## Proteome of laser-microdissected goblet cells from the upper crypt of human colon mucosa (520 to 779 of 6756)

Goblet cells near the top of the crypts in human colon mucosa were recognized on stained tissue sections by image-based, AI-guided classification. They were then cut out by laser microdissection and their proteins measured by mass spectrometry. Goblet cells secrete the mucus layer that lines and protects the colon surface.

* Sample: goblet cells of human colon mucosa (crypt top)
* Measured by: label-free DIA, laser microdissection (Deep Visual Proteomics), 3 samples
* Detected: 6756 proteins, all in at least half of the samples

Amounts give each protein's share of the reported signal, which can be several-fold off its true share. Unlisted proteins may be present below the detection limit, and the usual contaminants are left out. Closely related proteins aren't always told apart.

| symbol | protein name | share (ppm) |
| --- | --- | --- |
| QSOX1 | Sulfhydryl oxidase 1 | 310 |
| PTGES3 | Prostaglandin E synthase 3 | 310 |
| DDX39B | Spliceosome RNA helicase DDX39B | 310 |
| CTSS | Cathepsin S | 310 |
| HIGD1A | HIG1 domain family member 1A, mitochondrial | 310 |
| RPN2 | Dolichyl-diphosphooligosaccharide--protein glycosyltransferase subunit 2 | 310 |
| XRCC5 | X-ray repair cross-complementing protein 5 | 310 |
| RPS6 | Small ribosomal subunit protein eS6 | 300 |
| SERPINB1 | Leukocyte elastase inhibitor | 300 |
| CORO1B | Coronin-1B | 300 |
| ATP2A2 | Sarcoplasmic/endoplasmic reticulum calcium ATPase 2 | 300 |
| SSBP1 | Single-stranded DNA-binding protein, mitochondrial | 300 |
| NIBAN2 | Protein Niban 2 | 300 |
| CCDC18 | Coiled-coil domain-containing protein 18 | 300 |
| CTTN | Src substrate cortactin | 300 |
| DDT | D-dopachrome decarboxylase | 300 |
| EIF4B | Eukaryotic translation initiation factor 4B | 300 |
| FAT3 | Protocadherin Fat 3 | 300 |
| UQCRB | Cytochrome b-c1 complex subunit 7 | 300 |
| SLC25A6 | ADP/ATP translocase 3 | 300 |
| TXNDC5 | Thioredoxin domain-containing protein 5 | 300 |
| AP1B1 | AP-1 complex subunit beta-1 | 290 |
| HNRNPM | Heterogeneous nuclear ribonucleoprotein M | 290 |
| STARD10 | START domain-containing protein 10 | 290 |
| FAM162A | Protein FAM162A | 290 |
| SCARB2 | Lysosome membrane protein 2 | 290 |
| RPS12 | Small ribosomal subunit protein eS12 | 290 |
| NDRG1 | Protein NDRG1 | 290 |
| GATD3 | Glutamine amidotransferase-like class 1 domain-containing protein 3, mitochondrial | 290 |
| RAD23B | UV excision repair protein RAD23 homolog B | 290 |
| HMGCL | Hydroxymethylglutaryl-CoA lyase, mitochondrial | 290 |
| DDX17 | Probable ATP-dependent RNA helicase DDX17 | 290 |
| LETM1 | Mitochondrial proton/calcium exchanger protein | 290 |
| NONO | Non-POU domain-containing octamer-binding protein | 290 |
| ANXA7 | Annexin A7 | 290 |
| RPL13A | Large ribosomal subunit protein uL13 | 290 |
| RPLP1 | Large ribosomal subunit protein P1 | 290 |
| UBE2V2 | Ubiquitin-conjugating enzyme E2 variant 2 | 290 |
| PSMC1 | 26S proteasome regulatory subunit 4 | 290 |
| ATIC | Bifunctional purine biosynthesis protein ATIC | 290 |
| ASAH1 | Acid ceramidase | 290 |
| PPA2 | Inorganic pyrophosphatase 2, mitochondrial | 290 |
| UQCRQ | Cytochrome b-c1 complex subunit 8 | 290 |
| RPL38 | Large ribosomal subunit protein eL38 | 290 |
| FKBP2 | Peptidyl-prolyl cis-trans isomerase FKBP2 | 290 |
| GLO1 | Lactoylglutathione lyase | 280 |
| NDUFA9 | NADH dehydrogenase [ubiquinone] 1 alpha subcomplex subunit 9, mitochondrial | 280 |
| NDUFB10 | NADH dehydrogenase [ubiquinone] 1 beta subcomplex subunit 10 | 280 |
| HIBCH | 3-hydroxyisobutyryl-CoA hydrolase, mitochondrial | 280 |
| CDC42 | Cell division control protein 42 homolog | 280 |
| HYOU1 | Hypoxia up-regulated protein 1 | 280 |
| SRSF7 | Serine/arginine-rich splicing factor 7 | 280 |
| PREP | Prolyl endopeptidase | 280 |
| MAPRE1 | Microtubule-associated protein RP/EB family member 1 | 280 |
| AHCYL1 | S-adenosylhomocysteine hydrolase-like protein 1 | 280 |
| TXNRD1 | Thioredoxin reductase 1, cytoplasmic | 280 |
| YWHAH | 14-3-3 protein eta | 280 |
| EIF4A2 | Eukaryotic initiation factor 4A-II | 280 |
| GLOD4 | Glyoxalase domain-containing protein 4 | 280 |
| PSMB4 | Proteasome subunit beta type-4 | 280 |
| ABHD11 | sn-1-specific diacylglycerol lipase ABHD11 | 270 |
| SRP9 | Signal recognition particle 9 kDa protein | 270 |
| LAMP1 | Lysosome-associated membrane glycoprotein 1 | 270 |
| RNPEP | Aminopeptidase B | 270 |
| RPS5 | Small ribosomal subunit protein uS7 | 270 |
| S100A4 | Protein S100-A4 | 270 |
| H2BC26 | Histone H2B type 3-B | 270 |
| AIFM1 | Apoptosis-inducing factor 1, mitochondrial | 270 |
| PTGR1 | Prostaglandin reductase 1 | 270 |
| UBA1 | Ubiquitin-like modifier-activating enzyme 1 | 270 |
| RPS21 | Small ribosomal subunit protein eS21 | 270 |
| NHERF1 | Na(+)/H(+) exchange regulatory cofactor NHE-RF1 | 270 |
| ACTN1 | Alpha-actinin-1 | 270 |
| PAPSS2 | Bifunctional 3'-phosphoadenosine 5'-phosphosulfate synthase 2 | 270 |
| EIF4G1 | Eukaryotic translation initiation factor 4 gamma 1 | 270 |
| SLIRP | SRA stem-loop-interacting RNA-binding protein, mitochondrial | 270 |
| HNRNPR | Heterogeneous nuclear ribonucleoprotein R | 270 |
| LAD1 | Ladinin-1 | 270 |
| EPHX2 | Bifunctional epoxide hydrolase 2 | 270 |
| AKR1B10 | Aldo-keto reductase family 1 member B10 | 270 |
| MRPL12 | Large ribosomal subunit protein bL12m | 270 |
| ESD | S-formylglutathione hydrolase | 270 |
| SAR1B | Small COPII coat GTPase SAR1B | 270 |
| SERPINB6 | Serpin B6 | 270 |
| ARCN1 | Coatomer subunit delta | 270 |
| TMEM30B | Cell cycle control protein 50B | 270 |
| ALDH6A1 | Methylmalonate-semialdehyde/malonate-semialdehyde dehydrogenase [acylating], mitochondrial | 260 |
| LMAN1 | Protein ERGIC-53 | 260 |
| PFKL | ATP-dependent 6-phosphofructokinase, liver type | 260 |
| CHCHD2P9/CHCHD2 | Putative coiled-coil-helix-coiled-coil-helix domain-containing protein CHCHD2P9, mitochondrial | 260 |
| CAPZA2 | F-actin-capping protein subunit alpha-2 | 260 |
| PLGRKT | Plasminogen receptor (KT) | 260 |
| MCU | Calcium uniporter protein, mitochondrial | 260 |
| RAB14 | Ras-related protein Rab-14 | 260 |
| DNAH8 | Dynein axonemal heavy chain 8 | 260 |
| CHMP2A | Charged multivesicular body protein 2a | 260 |
| ST13 | Hsc70-interacting protein | 260 |
| SURF4 | Surfeit locus protein 4 | 260 |
| ITGB6 | Integrin beta-6 | 260 |
| CA12 | Carbonic anhydrase 12 | 260 |
| IGLL5 | Immunoglobulin lambda-like polypeptide 5 | 260 |
| DSTN | Destrin | 260 |
| AKR1A1 | Aldo-keto reductase family 1 member A1 | 260 |
| SMAP1 | Stromal membrane-associated protein 1 | 260 |
| GOLM1 | Golgi membrane protein 1 | 260 |
| IGHV3-15 | Immunoglobulin heavy variable 3-15 | 260 |
| EPRS1 | Bifunctional glutamate/proline--tRNA ligase | 260 |
| NDUFA10 | NADH dehydrogenase [ubiquinone] 1 alpha subcomplex subunit 10, mitochondrial | 260 |
| DDX3X | ATP-dependent RNA helicase DDX3X | 250 |
| RPL3 | Large ribosomal subunit protein uL3 | 250 |
| QARS1 | Glutamine--tRNA ligase | 250 |
| ANXA13 | Annexin A13 | 250 |
| RPS28 | Small ribosomal subunit protein eS28 | 250 |
| SNRPD3 | Small nuclear ribonucleoprotein Sm D3 | 250 |
| NDUFS3 | NADH dehydrogenase [ubiquinone] iron-sulfur protein 3, mitochondrial | 250 |
| ATP6V1A | V-type proton ATPase catalytic subunit A | 250 |
| DCTPP1 | dCTP pyrophosphatase 1 | 250 |
| CAPRIN1 | Caprin-1 | 250 |
| FCGR1A | High affinity immunoglobulin gamma Fc receptor I | 250 |
| TALDO1 | Transaldolase | 250 |
| PACSIN2 | Protein kinase C and casein kinase substrate in neurons protein 2 | 250 |
| NNT | NAD(P) transhydrogenase, mitochondrial | 250 |
| SND1 | Staphylococcal nuclease domain-containing protein 1 | 250 |
| ACP1 | Low molecular weight phosphotyrosine protein phosphatase | 250 |
| ARF5 | ADP-ribosylation factor 5 | 250 |
| MTCH2 | Mitochondrial carrier homolog 2 | 250 |
| STOML2 | Stomatin-like protein 2, mitochondrial | 250 |
| PFKFB2 | 6-phosphofructo-2-kinase/fructose-2,6-bisphosphatase 2 | 250 |
| PSMB6 | Proteasome subunit beta type-6 | 250 |
| TM9SF4 | Transmembrane 9 superfamily member 4 | 240 |
| RAB2A | Ras-related protein Rab-2A | 240 |
| FBN1 | Fibrillin-1 | 240 |
| PCBD1 | Pterin-4-alpha-carbinolamine dehydratase | 240 |
| NSF | Vesicle-fusing ATPase | 240 |
| TXNDC17 | Thioredoxin domain-containing protein 17 | 240 |
| NARS1 | Asparagine--tRNA ligase, cytoplasmic | 240 |
| DAD1 | Dolichyl-diphosphooligosaccharide--protein glycosyltransferase subunit DAD1 | 240 |
| NAMPT | Nicotinamide phosphoribosyltransferase | 240 |
| HPRT1 | Hypoxanthine-guanine phosphoribosyltransferase | 240 |
| MAP4 | Microtubule-associated protein 4 | 240 |
| NME2 | Nucleoside diphosphate kinase B | 240 |
| POSTN | Periostin | 240 |
| PSMB2 | Proteasome subunit beta type-2 | 240 |
| IQGAP2 | Ras GTPase-activating-like protein IQGAP2 | 240 |
| PCBP2 | Poly(rC)-binding protein 2 | 240 |
| TAX1BP3 | Tax1-binding protein 3 | 240 |
| HEXB | Beta-hexosaminidase subunit beta | 240 |
| NDUFA2 | NADH dehydrogenase [ubiquinone] 1 alpha subcomplex subunit 2 | 240 |
| HNRNPAB | Heterogeneous nuclear ribonucleoprotein A/B | 240 |
| ERLIN2 | Erlin-2 | 240 |
| CDC42BPA | Serine/threonine-protein kinase MRCK alpha | 240 |
| ACOT1 | Acyl-coenzyme A thioesterase 1 | 240 |
| HSD17B12 | Very-long-chain 3-oxoacyl-CoA reductase | 240 |
| GNAI3 | Guanine nucleotide-binding protein G(i) subunit alpha-3 | 240 |
| ACAT2 | Acetyl-CoA acetyltransferase, cytosolic | 240 |
| TRA2B | Transformer-2 protein homolog beta | 240 |
| ARFIP1 | Arfaptin-1 | 240 |
| IMPDH2 | Inosine-5'-monophosphate dehydrogenase 2 | 240 |
| SET | Protein SET | 240 |
| COX7C | Cytochrome c oxidase subunit 7C, mitochondrial | 240 |
| APOBR | Apolipoprotein B receptor | 230 |
| CAND1 | Cullin-associated NEDD8-dissociated protein 1 | 230 |
| ARL1 | ADP-ribosylation factor-like protein 1 | 230 |
| PSMA3 | Proteasome subunit alpha type-3 | 230 |
| AKR7A2 | Aflatoxin B1 aldehyde reductase member 2 | 230 |
| KLK1 | Kallikrein-1 | 230 |
| RBMX | RNA-binding motif protein, X chromosome | 230 |
| NDUFB4 | NADH dehydrogenase [ubiquinone] 1 beta subcomplex subunit 4 | 230 |
| RARS1 | Arginine--tRNA ligase, cytoplasmic | 230 |
| SLC26A3 | Chloride anion exchanger | 230 |
| HDHD3 | Haloacid dehalogenase-like hydrolase domain-containing protein 3 | 230 |
| COL6A2 | Collagen alpha-2(VI) chain | 230 |
| HSPA4 | Heat shock 70 kDa protein 4 | 230 |
| C3 | Complement C3 | 230 |
| PSMA6 | Proteasome subunit alpha type-6 | 230 |
| CTSZ | Cathepsin Z | 230 |
| AFG3L2 | Mitochondrial inner membrane m-AAA protease component AFG3L2 | 230 |
| FASN | Fatty acid synthase | 230 |
| EPS8L3 | Epidermal growth factor receptor kinase substrate 8-like protein 3 | 220 |
| NDUFV1 | NADH dehydrogenase [ubiquinone] flavoprotein 1, mitochondrial | 220 |
| LBR | Delta(14)-sterol reductase LBR | 220 |
| MYO1C | Unconventional myosin-Ic | 220 |
| FUBP1 | Far upstream element-binding protein 1 | 220 |
| CLCA4 | Calcium-activated chloride channel regulator 4 | 220 |
| UGGT1 | UDP-glucose:glycoprotein glucosyltransferase 1 | 220 |
| CHMP4B | Charged multivesicular body protein 4b | 220 |
| RPS24 | Small ribosomal subunit protein eS24 | 220 |
| ASL | Argininosuccinate lyase | 220 |
| PLCH1 | 1-phosphatidylinositol 4,5-bisphosphate phosphodiesterase eta-1 | 220 |
| UGT1A6 | UDP-glucuronosyltransferase 1A6 | 220 |
| HSDL2 | Hydroxysteroid dehydrogenase-like protein 2 | 220 |
| PYCARD | Apoptosis-associated speck-like protein containing a CARD | 220 |
| AHCYL2 | Adenosylhomocysteinase 3 | 220 |
| PCYOX1 | Prenylcysteine oxidase 1 | 220 |
| FBP1 | Fructose-1,6-bisphosphatase 1 | 220 |
| CAPN2 | Calpain-2 catalytic subunit | 220 |
| G3BP1 | Ras GTPase-activating protein-binding protein 1 | 220 |
| AKR7A3 | Aldo-keto reductase family 7 member A3 | 220 |
| EML4 | Echinoderm microtubule-associated protein-like 4 | 220 |
| LLGL2 | LLGL scribble cell polarity complex component 2 | 220 |
| ACTR1A | Alpha-centractin | 220 |
| VAPA | Vesicle-associated membrane protein-associated protein A | 220 |
| BDH1 | D-beta-hydroxybutyrate dehydrogenase, mitochondrial | 220 |
| CPNE3 | Copine-3 | 220 |
| SNRPD2 | Small nuclear ribonucleoprotein Sm D2 | 220 |
| GNA11 | Guanine nucleotide-binding protein subunit alpha-11 | 220 |
| RPL36 | Large ribosomal subunit protein eL36 | 220 |
| IARS2 | Isoleucine--tRNA ligase, mitochondrial | 220 |
| DYNLL2 | Dynein light chain 2, cytoplasmic | 220 |
| CLTA | Clathrin light chain A | 220 |
| B2M | Beta-2-microglobulin | 220 |
| REEP5 | Receptor expression-enhancing protein 5 | 220 |
| SLC12A2 | Solute carrier family 12 member 2 | 220 |
| STT3A | Dolichyl-diphosphooligosaccharide--protein glycosyltransferase subunit STT3A | 220 |
| EIF2S1 | Eukaryotic translation initiation factor 2 subunit 1 | 220 |
| ITGB1 | Integrin beta-1 | 210 |
| AP1G1 | AP-1 complex subunit gamma-1 | 210 |
| RPL28 | Large ribosomal subunit protein eL28 | 210 |
| ASS1 | Argininosuccinate synthase | 210 |
| SEC61A1 | Protein transport protein Sec61 subunit alpha isoform 1 | 210 |
| SEC22B | Vesicle-trafficking protein SEC22b | 210 |
| TF | Serotransferrin | 210 |
| VWA5A | von Willebrand factor A domain-containing protein 5A | 210 |
| TAPBP | Tapasin | 210 |
| EIF3A | Eukaryotic translation initiation factor 3 subunit A | 210 |
| LYPLA1 | Acyl-protein thioesterase 1 | 210 |
| GSR | Glutathione reductase, mitochondrial | 210 |
| HDGF | Hepatoma-derived growth factor | 210 |
| HDLBP | Vigilin | 210 |
| TMED2 | Transmembrane emp24 domain-containing protein 2 | 210 |
| RPL5 | Large ribosomal subunit protein uL18 | 210 |
| MESD | LRP chaperone MESD | 210 |
| PTBP1 | Polypyrimidine tract-binding protein 1 | 210 |
| TOMM40 | Mitochondrial import receptor subunit TOM40 homolog | 210 |
| CPT2 | Carnitine O-palmitoyltransferase 2, mitochondrial | 210 |
| TMED4 | Transmembrane emp24 domain-containing protein 4 | 210 |
| MISP | Mitotic interactor and substrate of PLK1 | 210 |
| TSTD1 | Thiosulfate:glutathione sulfurtransferase | 210 |
| CHDH | Choline dehydrogenase, mitochondrial | 210 |
| CTSB | Cathepsin B | 210 |
| PBLD | Phenazine biosynthesis-like domain-containing protein | 210 |
| KIF5B | Kinesin-1 heavy chain | 210 |
| SERBP1 | SERPINE1 mRNA-binding protein 1 | 210 |
| PSMD13 | 26S proteasome non-ATPase regulatory subunit 13 | 210 |
| HINT2 | Adenosine 5'-monophosphoramidase HINT2 | 200 |
| IGKV2D-24/IGKV2-24 | Probable non-functional immunoglobulin kappa variable 2D-24 | 200 |
| LUZP1 | Leucine zipper protein 1 | 200 |
| PDAP1 | 28 kDa heat- and acid-stable phosphoprotein | 200 |
| SARS1 | Serine--tRNA ligase, cytoplasmic | 200 |
| IVD | Isovaleryl-CoA dehydrogenase, mitochondrial | 200 |
| SEPTIN2 | Septin-2 | 200 |
| ACADSB | Short/branched chain specific acyl-CoA dehydrogenase, mitochondrial | 200 |
| DCXR | L-xylulose reductase | 200 |
| SNRPB | Small nuclear ribonucleoprotein-associated proteins B and B' | 200 |
| SUPT5H | Transcription elongation factor SPT5 | 200 |
| PSMA2 | Proteasome subunit alpha type-2 | 200 |
| ADD1 | Alpha-adducin | 200 |
| DCTN2 | Dynactin subunit 2 | 200 |
| NDUFB5 | NADH dehydrogenase [ubiquinone] 1 beta subcomplex subunit 5, mitochondrial | 200 |
| ITGB4 | Integrin beta-4 | 200 |